== betaTub97EF (Tubulin beta chain) in Drosophila melanogaster ==

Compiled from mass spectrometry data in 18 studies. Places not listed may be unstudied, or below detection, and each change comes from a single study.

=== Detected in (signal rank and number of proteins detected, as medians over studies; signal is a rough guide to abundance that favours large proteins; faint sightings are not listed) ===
prepupa	rank 240 of 6900 (1 study)
midgut	rank 110 of 1400 (3 studies, 55 to 140)
larva	rank 250 of 5100 (2 studies, 120 to 380)
head	rank 380 of 5300 (3 studies, 330 to 540)
female reproductive tract	rank 280 of 1700 (1 study)
male accessory gland	rank 430 of 1500 (1 study)
trachea	rank 310 of 700 (1 study)
whole body	rank 720 of 3100 (3 studies, 540 to 1000)
flight muscle	rank 670 of 2200 (1 study)
S2R+ cells	rank 1100 of 4200 (1 study)
testis	rank 2300 of 5700 (1 study)

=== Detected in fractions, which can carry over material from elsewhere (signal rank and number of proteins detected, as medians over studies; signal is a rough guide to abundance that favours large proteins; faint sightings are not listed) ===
Kc167 cells, nucleus	rank 510 of 3600 (1 study)
brain, mitochondria	rank 390 of 2000 (1 study)

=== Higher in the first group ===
P. entomophila infection (6 h) vs uninfected [dissected guts of adult male Drosophila melanogaster]: 3x (n=5)
P. entomophila infection (16 h) vs uninfected [dissected guts of adult male Drosophila melanogaster]: 4.2x (n=5)
P. entomophila infection (16 h) vs uninfected [dissected guts of adult female Drosophila melanogaster]: 6x (n=5)

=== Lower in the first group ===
Fl(2)d knockdown vs lacZ control knockdown [Drosophila S2R+ cells]: 1.6x (n=4)
Virilizer knockdown vs lacZ control knockdown [Drosophila S2R+ cells]: 1.8x (n=4)

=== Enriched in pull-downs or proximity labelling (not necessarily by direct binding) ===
Golgi Mgat2-TurboID vs cytosolic V5-TurboID labeling [NeutrAvidin pull-downs of biotinylated proteins from fat body of Drosophila melanogaster larvae 6 h after wing imaginal disc ablation]: 2.4x (n=3)
Golgi Mgat2-TurboID vs cytosolic V5-TurboID labeling [NeutrAvidin pull-downs of biotinylated proteins from fat body of Drosophila melanogaster larvae 0 h after wing imaginal disc ablation]: 2x (n=3)